# SCO3857 – Regulatory protein, Streptomyces coelicolor

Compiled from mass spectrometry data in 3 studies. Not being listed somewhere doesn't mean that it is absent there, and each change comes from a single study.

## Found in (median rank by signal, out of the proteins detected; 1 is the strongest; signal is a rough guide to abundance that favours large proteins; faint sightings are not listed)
- cultured cells; #730 of 1800 (3 studies, 140 to 920)

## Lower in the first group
- strain 2H1A vs wild type — Streptomyces coelicolor colonies grown on SFM agar — 1.8× (n=3)
- strain 2H1I vs wild type — Streptomyces coelicolor colonies grown on SFM agar — 2.6× (n=3)
- strain 8H1B vs wild type — Streptomyces coelicolor colonies grown on SFM agar — 1.8× (n=3)
- strain 9H1A vs wild type — Streptomyces coelicolor colonies grown on SFM agar — 2.7× (n=3)
- strain 9H1B vs wild type — Streptomyces coelicolor colonies grown on SFM agar — 1.7× (n=3)